## PHF6 – PHD finger protein 6, Sus scrofa

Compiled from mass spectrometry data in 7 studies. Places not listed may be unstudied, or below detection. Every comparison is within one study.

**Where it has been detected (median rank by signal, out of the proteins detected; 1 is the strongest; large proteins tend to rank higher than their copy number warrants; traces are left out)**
- granulosa cells | #940 of 3100 (1 study)
- left atrium | #1500 of 5200 (1 study)
- ileum | #1400 of 3300 (1 study)
- left ventricle | #1900 of 5000 (1 study)
- right atrium | #2100 of 5200 (1 study)
- cecum | #2200 of 3500 (1 study)
- pancreatic ductal organoids | #3500 of 8300 (1 study)
- right ventricle | #2800 of 5000 (1 study)
- anterior pituitary cells | #3400 of 6400 (1 study)
- endometrium | #3400 of 5100 (1 study)
- lung | #4100 of 6100 (1 study)